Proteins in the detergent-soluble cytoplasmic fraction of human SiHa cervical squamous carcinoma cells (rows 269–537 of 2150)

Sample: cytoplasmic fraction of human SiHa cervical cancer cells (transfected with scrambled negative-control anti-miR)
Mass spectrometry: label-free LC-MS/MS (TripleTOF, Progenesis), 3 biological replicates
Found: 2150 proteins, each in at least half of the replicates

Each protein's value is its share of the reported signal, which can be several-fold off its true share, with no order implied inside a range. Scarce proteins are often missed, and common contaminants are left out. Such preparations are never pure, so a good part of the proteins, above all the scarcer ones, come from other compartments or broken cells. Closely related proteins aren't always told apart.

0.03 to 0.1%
Gene name,Accession,Protein,Usual location
ACTR3,P61158,Actin-related protein 3,cytoplasm and cytoskeleton
AIMP1,Q12904,Aminoacyl tRNA synthase complex-interacting multifunctional protein 1,nucleus and cytoplasm
ALDH1A3,P47895,Retinaldehyde dehydrogenase 3,cytoplasm
ALDH2,P05091,"Aldehyde dehydrogenase, mitochondrial",mitochondrion
ALDH6A1,Q02252,"Methylmalonate-semialdehyde/malonate-semialdehyde dehydrogenase [acylating], mitochondrial",mitochondrion
ANXA11,P50995,Annexin A11,cytoplasm and melanosome
ANXA7,P20073,Annexin A7,
AP2A1,O95782,AP-2 complex subunit alpha-1,cell membrane and membrane
AP2B1,P63010,AP-2 complex subunit beta,cell membrane and membrane
API5,Q9BZZ5,Apoptosis inhibitor 5,nucleus and cytoplasm
APRT,P07741,Adenine phosphoribosyltransferase,cytoplasm
ARCN1,P48444,Coatomer subunit delta,cytoplasm and Golgi
ASPH,Q12797,Aspartyl/asparaginyl beta-hydroxylase,endoplasmic reticulum and sarcoplasmic reticulum membrane
ATIC,P31939,Bifunctional purine biosynthesis protein ATIC,cytoplasm and cytosol
ATP5PD,O75947,"ATP synthase peripheral stalk subunit d, mitochondrial",mitochondrion
B2M,P61769,Beta-2-microglobulin,secreted and cell surface
BASP1,P80723,Brain acid soluble protein 1,cell membrane and cell projection
BLVRA,P53004,Biliverdin reductase A,cytoplasm and cytosol
BLVRB,P30043,Flavin reductase (NADPH),cytoplasm
BSG,P35613,Basigin,melanosome and cell membrane
C9orf43,Q8TAL5,Uncharacterized protein C9orf43,
CAPG,P40121,Macrophage-capping protein,nucleus and cytoplasm
CAPN1,P07384,Calpain-1 catalytic subunit,cytoplasm and cell membrane
CAPN2,P17655,Calpain-2 catalytic subunit,cytoplasm and cell membrane
CAPZA1,P52907,F-actin-capping protein subunit alpha-1,cytoplasm and cytoskeleton
CAST,P20810,Calpastatin,
CAVIN1,Q6NZI2,Caveolae-associated protein 1,membrane and caveola
CD59,P13987,CD59 glycoprotein,cell membrane and secreted
CD70,P32970,CD70 antigen,cell membrane
CDKN2A,P42771,Cyclin-dependent kinase inhibitor 2A,cytoplasm and nucleus
CFL2,Q9Y281,Cofilin-2,nucleus and cytoplasm
CKAP4/NSL1,Q07065,Cytoskeleton-associated protein 4,endoplasmic reticulum and cell membrane
CNDP2,Q96KP4,Cytosolic non-specific dipeptidase,cytoplasm
CNN3,Q15417,Calponin-3,
COPB1,P53618,Coatomer subunit beta,cytoplasm and Golgi
COTL1,Q14019,Coactosin-like protein,cytoplasm and cytoskeleton
COX4I1,P13073,"Cytochrome c oxidase subunit 4 isoform 1, mitochondrial",mitochondrion
CPNE3/CPNE2,O75131,Copine-3,nucleus and cytoplasm
CSTB,P04080,Cystatin-B,cytoplasm and nucleus
CSTF3,Q12996,Cleavage stimulation factor subunit 3,nucleus
CTNND1,O60716,Catenin delta-1,cell junction and adherens junction
CTPS1,P17812,CTP synthase 1,cytoplasm and cytosol
CTSD,P07339,Cathepsin D,lysosome and melanosome
CTTN,Q14247,Src substrate cortactin,cytoplasm and cytoskeleton
CYB5B,O43169,Cytochrome b5 type B,mitochondrion
DAAM1/FAM9A/SYMPK,Q9Y4D1,Disheveled-associated activator of morphogenesis 1,cytoplasm and cytoskeleton
DCTN1/IRF2BPL,Q14203,Dynactin subunit 1,cytoplasm and cytoskeleton
DDOST,P39656,Dolichyl-diphosphooligosaccharide--protein glycosyltransferase 48 kDa subunit,endoplasmic reticulum
DDX1,Q92499,ATP-dependent RNA helicase DDX1,nucleus and cytoplasm
DDX39B,Q13838,Spliceosome RNA helicase DDX39B,nucleus and cytoplasm
DDX5,P17844,Probable ATP-dependent RNA helicase DDX5,nucleus and nucleolus
DEK,P35659,Protein DEK,nucleus
DHX9,Q08211,ATP-dependent RNA helicase A,nucleus and nucleoplasm
DLD,P09622,"Dihydrolipoyl dehydrogenase, mitochondrial",mitochondrion and nucleus
DLST,P36957,"Dihydrolipoyllysine-residue succinyltransferase component of 2-oxoglutarate dehydrogenase complex, mitochondrial",mitochondrion and nucleus
DNAH17,Q9UFH2,Dynein axonemal heavy chain 17,cytoplasm and cytoskeleton
DPP7,Q9UHL4,Dipeptidyl peptidase 2,lysosome and cytoplasmic vesicle
ECH1,Q13011,"Delta(3,5)-Delta(2,4)-dienoyl-CoA isomerase, mitochondrial",mitochondrion and peroxisome
ECHS1,P30084,"Enoyl-CoA hydratase, mitochondrial",mitochondrion
ECI1,P42126,"Enoyl-CoA delta isomerase 1, mitochondrial",mitochondrion
EDC4,Q6P2E9,Enhancer of mRNA-decapping protein 4,cytoplasm and p-body
EEF1B2,P24534,Elongation factor 1-beta,
EFHD2/EFHD1,Q96C19,EF-hand domain-containing protein D2,membrane raft
EHD1/CKAP2,Q9H4M9,EH domain-containing protein 1,recycling endosome membrane and early endosome membrane
EHD2,Q9NZN4,EH domain-containing protein 2,cell membrane and membrane
EIF2S1,P05198,Eukaryotic translation initiation factor 2 subunit 1,cytoplasm and stress granule
EIF2S2,P20042,Eukaryotic translation initiation factor 2 subunit 2,cytoplasm and cytosol
EIF2S3,P41091,Eukaryotic translation initiation factor 2 subunit 3,cytoplasm and cytosol
EIF4A3,P38919,Eukaryotic initiation factor 4A-III,nucleus and cytoplasm
EIF4H,Q15056,Eukaryotic translation initiation factor 4H,cytoplasm and perinuclear region
EIF5,P55010,Eukaryotic translation initiation factor 5,cytoplasm
EIF6,P56537,Eukaryotic translation initiation factor 6,cytoplasm and nucleus
EPRS1,P07814,Bifunctional glutamate/proline--tRNA ligase,cytoplasm and cytosol
ESYT1,Q9BSJ8,Extended synaptotagmin-1,endoplasmic reticulum and cell membrane
FANCI,Q9NVI1,Fanconi anemia group I protein,nucleus and cytoplasm
FH,P07954,"Fumarate hydratase, mitochondrial",mitochondrion and cytoplasm
FKBP4,Q02790,Peptidyl-prolyl cis-trans isomerase FKBP4,cytoplasm and cytosol
FLNB,O75369,Filamin-B,cytoplasm and cell cortex
FUBP1,Q96AE4,Far upstream element-binding protein 1,nucleus
FUS/TAF15,P35637,RNA-binding protein FUS,nucleus
G3BP1,Q13283,Ras GTPase-activating protein-binding protein 1,cytoplasm and cytosol
GCLM,P48507,Glutamate--cysteine ligase regulatory subunit,
GDI1,P31150,Rab GDP dissociation inhibitor alpha,cytoplasm and Golgi
GFPT1/GFPT2,Q06210,Glutamine--fructose-6-phosphate aminotransferase [isomerizing] 1,
GLO1,Q04760,Lactoylglutathione lyase,
GLS,O94925,"Glutaminase kidney isoform, mitochondrial",mitochondrion and cytoplasm
GLUD1,P00367,"Glutamate dehydrogenase 1, mitochondrial",mitochondrion and endoplasmic reticulum
GMPS,P49915,GMP synthase [glutamine-hydrolyzing],cytoplasm and cytosol
GSN,P06396,Gelsolin,cytoplasm and cytoskeleton
GSPT1/TAF4,P15170,Eukaryotic peptide chain release factor GTP-binding subunit ERF3A,
GSTM3,P21266,Glutathione S-transferase Mu 3,cytoplasm
GSTO1,P78417,Glutathione S-transferase omega-1,cytoplasm and cytosol
GTF2I,P78347,General transcription factor II-I,cytoplasm and nucleus
H1-4/H1-3/H1-2,P10412,Histone H1.4,nucleus and chromosome
H1-5,P16401,Histone H1.5,nucleus and chromosome
HDAC1/HDAC2,Q13547,Histone deacetylase 1,nucleus
HDGF,P51858,Hepatoma-derived growth factor,nucleus and cytoplasm
HDLBP,Q00341,Vigilin,cytoplasm and nucleus
HIBADH,P31937,"3-hydroxyisobutyrate dehydrogenase, mitochondrial",mitochondrion
HINT1,P49773,Adenosine 5'-monophosphoramidase HINT1,cytoplasm and nucleus
HK1/HK2,P19367,Hexokinase-1,mitochondrion and cytoplasm
HLA-A/HLA-G,P04439,"HLA class I histocompatibility antigen, A alpha chain",cell membrane and endoplasmic reticulum
HNRNPD,Q14103,Heterogeneous nuclear ribonucleoprotein D0,nucleus and cytoplasm
HNRNPF,P52597,Heterogeneous nuclear ribonucleoprotein F,nucleus and nucleoplasm
HNRNPH1,P31943,Heterogeneous nuclear ribonucleoprotein H,nucleus and nucleoplasm
HNRNPUL1,Q9BUJ2,Heterogeneous nuclear ribonucleoprotein U-like protein 1,nucleus
HNRNPUL2,Q1KMD3,Heterogeneous nuclear ribonucleoprotein U-like protein 2,nucleus
HSD17B12,Q53GQ0,Very-long-chain 3-oxoacyl-CoA reductase,endoplasmic reticulum
HSD17B4,P51659,Peroxisomal multifunctional enzyme type 2,peroxisome
HSPH1,Q92598,Heat shock protein 105 kDa,cytoplasm
IARS2,Q9NSE4,"Isoleucine--tRNA ligase, mitochondrial",mitochondrion
IDH2,P48735,"Isocitrate dehydrogenase [NADP], mitochondrial",mitochondrion
IDH3A,P50213,"Isocitrate dehydrogenase [NAD] subunit alpha, mitochondrial",mitochondrion
IFI16,Q16666,Gamma-interferon-inducible protein 16,nucleus and cytoplasm
IFIT1,P09914,Antiviral innate immune response effector IFIT1,cytoplasm
IFIT3,O14879,Interferon-induced protein with tetratricopeptide repeats 3,cytoplasm and mitochondrion
INF2,Q27J81,Inverted formin-2,cytoplasm and perinuclear region
INTS3,Q68E01,Integrator complex subunit 3,nucleus and cytoplasm
IPO5/EXD2,O00410,Importin-5,cytoplasm and nucleus
IPO7/IPO8,O95373,Importin-7,cytoplasm and nucleus
ITGA6,P23229,Integrin alpha-6,cell membrane
KCNMA1,A0A1W2PNQ3,Calcium-activated potassium channel subunit alpha-1,
KHDRBS1,Q07666,"KH domain-containing, RNA-binding, signal transduction-associated protein 1",nucleus and cytoplasm
KHSRP,Q92945,Far upstream element-binding protein 2,nucleus and cytoplasm
LAMP1,P11279,Lysosome-associated membrane glycoprotein 1,lysosome and endosome membrane
LASP1,Q14847,LIM and SH3 domain protein 1,cytoplasm and cell cortex
LUC7L2,Q9Y383,Putative RNA-binding protein Luc7-like 2,nucleus and nucleoplasm
MAT2A,P31153,S-adenosylmethionine synthase isoform type-2,
MATR3,P43243,Matrin-3,nucleus
MCM4,P33991,DNA replication licensing factor MCM4,nucleus and chromosome
MCM5,P33992,DNA replication licensing factor MCM5,nucleus and chromosome
METTL16,Q86W50,RNA N(6)-adenosine-methyltransferase METTL16,nucleus and cytoplasm
MIF,P14174,Macrophage migration inhibitory factor,secreted and cytoplasm
MSH2,P43246,DNA mismatch repair protein Msh2,nucleus and chromosome
MYL12B/MYL12A,O14950,Myosin regulatory light chain 12B,
MYL6,P60660,Myosin light polypeptide 6,
NAMPT,P43490,Nicotinamide phosphoribosyltransferase,nucleus and cytoplasm
NAPA,P54920,Alpha-soluble NSF attachment protein,cell membrane
NARS1,O43776,"Asparagine--tRNA ligase, cytoplasmic",cytoplasm
NIBAN2,Q96TA1,Protein Niban 2,cytoplasm and cytosol
NME1-NME2,Q32Q12,Nucleoside diphosphate kinase,
NNMT,P40261,Nicotinamide N-methyltransferase,cytoplasm
NONO,Q15233,Non-POU domain-containing octamer-binding protein,nucleus and nucleolus
NPEPPS,P55786,Puromycin-sensitive aminopeptidase,cytoplasm and cytosol
NUDC,Q9Y266,Nuclear migration protein nudC,cytoplasm and cytoskeleton
NUTF2,P61970,Nuclear transport factor 2,cytoplasm and cytosol
OAS3,Q9Y6K5,2'-5'-oligoadenylate synthase 3,cytoplasm and nucleus
OGDH,Q02218,2-oxoglutarate dehydrogenase complex component E1,mitochondrion and nucleus
OLA1,Q9NTK5,Obg-like ATPase 1,cytoplasm and nucleus
PAFAH1B1,P43034,Platelet-activating factor acetylhydrolase IB subunit beta,cytoplasm and cytoskeleton
PARK7,Q99497,Parkinson disease protein 7,cell membrane and cytoplasm
PC,P11498,"Pyruvate carboxylase, mitochondrial",mitochondrion
PCYOX1,Q9UHG3,Prenylcysteine oxidase 1,lysosome
PDCD6IP,Q8WUM4,Programmed cell death 6-interacting protein,cytoplasm and cytosol
PFKP,Q01813,"ATP-dependent 6-phosphofructokinase, platelet type",cytoplasm
PGLS,O95336,6-phosphogluconolactonase,cytoplasm
PHB1,P35232,Prohibitin 1,mitochondrion and nucleus
PHB2,Q99623,Prohibitin-2,mitochondrion and cytoplasm
PHGDH,O43175,D-3-phosphoglycerate dehydrogenase,
PLIN3,O60664,Perilipin-3,lipid droplet and endosome membrane
PNP,P00491,Purine nucleoside phosphorylase,cytoplasm
PPME1,Q9Y570,Protein phosphatase methylesterase 1,
PRDX4,Q13162,Peroxiredoxin-4,cytoplasm and endoplasmic reticulum
PSMA1,P25786,Proteasome subunit alpha type-1,cytoplasm and nucleus
PSMA2,P25787,Proteasome subunit alpha type-2,cytoplasm and nucleus
PSMA3,P25788,Proteasome subunit alpha type-3,cytoplasm and nucleus
PSMA4,P25789,Proteasome subunit alpha type-4,cytoplasm and nucleus
PSMA5,P28066,Proteasome subunit alpha type-5,cytoplasm and nucleus
PSMA6,P60900,Proteasome subunit alpha type-6,cytoplasm and nucleus
PSMB1,P20618,Proteasome subunit beta type-1,cytoplasm and nucleus
PSMB3,P49720,Proteasome subunit beta type-3,cytoplasm and nucleus
PSMB5,P28074,Proteasome subunit beta type-5,cytoplasm and nucleus
PSMC1,P62191,26S proteasome regulatory subunit 4,cytoplasm and nucleus
PSMC2,P35998,26S proteasome regulatory subunit 7,cytoplasm
PSMC3,P17980,26S proteasome regulatory subunit 6A,cytoplasm and nucleus
PSMC4,P43686,26S proteasome regulatory subunit 6B,cytoplasm and nucleus
PSMC6,P62333,26S proteasome regulatory subunit 10B,cytoplasm and nucleus
PSMD11,O00231,26S proteasome non-ATPase regulatory subunit 11,nucleus and cytoplasm
PSMD2,Q13200,26S proteasome non-ATPase regulatory subunit 2,
PSMD3,O43242,26S proteasome non-ATPase regulatory subunit 3,
PSMD5,Q16401,26S proteasome non-ATPase regulatory subunit 5,
RAB7A,P51149,Ras-related protein Rab-7a,cytoplasmic vesicle and phagosome membrane
RANBP1,P43487,Ran-specific GTPase-activating protein,
RARS1,P54136,"Arginine--tRNA ligase, cytoplasmic",cytoplasm and cytosol
RBM15,Q96T37,RNA-binding protein 15,nucleus and nucleoplasm
RBM28,Q9NW13,RNA-binding protein 28,nucleus and nucleolus
RDX,P35241,Radixin,cell membrane and cytoplasm
RHOA/RHOC,P61586,Transforming protein RhoA,cell membrane and cytoplasm
RNH1,P13489,Ribonuclease inhibitor,cytoplasm and nucleus
ROCK1,Q13464,Rho-associated protein kinase 1,cytoplasm and cytoskeleton
RPL10/DTNA,P27635,Large ribosomal subunit protein uL16,cytoplasm
RPL11,P62913,Large ribosomal subunit protein uL5,nucleus and nucleolus
RPL17,P18621,Large ribosomal subunit protein uL22,cytoplasm
RPL18A,Q02543,Large ribosomal subunit protein eL20,cytoplasm
RPL23,P62829,Large ribosomal subunit protein uL14,cytoplasm
RPL27,P61353,Large ribosomal subunit protein eL27,cytoplasm and cytosol
RPL27A,P46776,Large ribosomal subunit protein uL15,cytoplasm
RPL30,P62888,Large ribosomal subunit protein eL30,cytoplasm
RPL7,P18124,Large ribosomal subunit protein uL30,cytoplasm
RPL8,P62917,Large ribosomal subunit protein uL2,cytoplasm
RPLP2,P05387,Large ribosomal subunit protein P2,
RPN2,P04844,Dolichyl-diphosphooligosaccharide--protein glycosyltransferase subunit 2,endoplasmic reticulum
RPS10,P46783,Small ribosomal subunit protein eS10,cytoplasm and nucleus
RPS13/BCS1L,P62277,Small ribosomal subunit protein uS15,cytoplasm and nucleus
RPS14,P62263,Small ribosomal subunit protein uS11,cytoplasm and nucleus
RPS17,P08708,Small ribosomal subunit protein eS17,cytoplasm and nucleus
RPS18,P62269,Small ribosomal subunit protein uS13,cytoplasm
RPS19,P39019,Small ribosomal subunit protein eS19,cytoplasm and nucleus
RPS20,P60866,Small ribosomal subunit protein uS10,cytoplasm
RPS5,P46782,Small ribosomal subunit protein uS7,cytoplasm and nucleus
RPS6,P62753,Small ribosomal subunit protein eS6,cytoplasm and nucleus
RPS9/NIFK,P46781,Small ribosomal subunit protein uS4,cytoplasm and nucleus
RTCB,Q9Y3I0,RNA-splicing ligase RtcB homolog,nucleus and cytoplasm
RTN4/RTEL1,Q9NQC3,Reticulon-4,endoplasmic reticulum and cell membrane
RUBCN,Q92622,Run domain Beclin-1-interacting and cysteine-rich domain-containing protein,late endosome and lysosome
RUVBL1,Q9Y265,RuvB-like 1,nucleus and nucleoplasm
RUVBL2,Q9Y230,RuvB-like 2,nucleus and nucleoplasm
S100A10,P60903,Protein S100-A10,
SEPTIN2,Q15019,Septin-2,cytoplasm and cytoskeleton
SEPTIN9,Q9UHD8,Septin-9,cytoplasm and cytoskeleton
SERBP1,Q8NC51,SERPINE1 mRNA-binding protein 1,cytoplasm and nucleus
SERPINB1,P30740,Leukocyte elastase inhibitor,secreted and cytoplasm
SERPINB5,P36952,Serpin B5,secreted and extracellular space
SERPINB6,P35237,Serpin B6,cytoplasm
SF3B2,Q13435,Splicing factor 3B subunit 2,nucleus
SF3B3,Q15393,Splicing factor 3B subunit 3,nucleus
SFPQ,P23246,"Splicing factor, proline- and glutamine-rich",nucleus and cytoplasm
SLC25A6,P12236,ADP/ATP translocase 3,mitochondrion and membrane
SMCO2,A6NFE2,Single-pass membrane and coiled-coil domain-containing protein 2,membrane
SRI,P30626,Sorcin,cytoplasm and sarcoplasmic reticulum membrane
SRSF1,Q07955,Serine/arginine-rich splicing factor 1,cytoplasm and nucleus
SSRP1,Q08945,FACT complex subunit SSRP1,nucleus and nucleolus
ST13,P50502,Hsc70-interacting protein,cytoplasm
STAT3,P40763,Signal transducer and activator of transcription 3,cytoplasm and nucleus
SYNCRIP/KATNB1/MLST8/…,O60506,Heterogeneous nuclear ribonucleoprotein Q,cytoplasm and microsome
SYNE1,Q8NF91,Nesprin-1,nucleus and cytoplasm
TFG,Q92734,Protein TFG,endoplasmic reticulum
TLK1,Q9UKI8,Serine/threonine-protein kinase tousled-like 1,nucleus
TMPO,P42166,"Lamina-associated polypeptide 2, isoform alpha",nucleus and chromosome
TPP2,P29144,Tripeptidyl-peptidase 2,cytoplasm and nucleus
TPT1,P13693,Translationally-controlled tumor protein,cytoplasm
TRAP1,Q12931,"Heat shock protein 75 kDa, mitochondrial",mitochondrion
TUBA1C,Q9BQE3,Tubulin alpha-1C chain,cytoplasm and cytoskeleton
U2AF2,P26368,Splicing factor U2AF 65 kDa subunit,nucleus
UBA2,Q9UBT2,SUMO-activating enzyme subunit 2,cytoplasm and nucleus
UQCRC2,P22695,"Cytochrome b-c1 complex subunit 2, mitochondrial",mitochondrion
USP14,P54578,Ubiquitin carboxyl-terminal hydrolase 14,cytoplasm and cell membrane
USP5,P45974,Ubiquitin carboxyl-terminal hydrolase 5,cytoplasm and stress granule
VDAC1,P21796,Non-selective voltage-gated ion channel VDAC1,mitochondrion and cell membrane
VPS26A/VPS26B,O75436,Vacuolar protein sorting-associated protein 26A,cytoplasm and endosome membrane
VPS51,Q9UID3,Vacuolar protein sorting-associated protein 51 homolog,Golgi and recycling endosome
WASHC5,Q12768,WASH complex subunit 5,cytoplasm and cytosol
XPO6,Q96QU8,Exportin-6,nucleus and cytoplasm
YBX1,P67809,Y-box-binding protein 1,cytoplasm and nucleus
YWHAG,P61981,14-3-3 protein gamma,cytoplasm and cytosol
YWHAH/SUN1,Q04917,14-3-3 protein eta,
ZNF106,Q9H2Y7,Zinc finger protein 106,nucleus and nucleolus
ZYX,Q15942,Zyxin,cytoplasm and cytoskeleton

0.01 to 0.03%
Gene,Accession,Protein,Usual location
ALDH3A2,P51648,Aldehyde dehydrogenase family 3 member A2,microsome membrane and endoplasmic reticulum
AMY2A,P04746,Pancreatic alpha-amylase,secreted and extracellular space
ARPC2,O15144,Actin-related protein 2/3 complex subunit 2,cytoplasm and cytoskeleton
ETF1,P62495,Eukaryotic peptide chain release factor subunit 1,cytoplasm
MYH9,P35579,Myosin-9,cytoplasm and cytoskeleton
PPP2CB/PPP2CA/PPP4C,P62714,Serine/threonine-protein phosphatase 2A catalytic subunit beta isoform,cytoplasm and nucleus
PSMD1,Q99460,26S proteasome non-ATPase regulatory subunit 1,
PUM1,Q14671,Pumilio homolog 1,cytoplasm and p-body
RPL18,Q07020,Large ribosomal subunit protein eL18,cytoplasm and cytosol
SEPTIN7,Q16181,Septin-7,cytoplasm and chromosome
SERPINF1,P36955,Pigment epithelium-derived factor,secreted and melanosome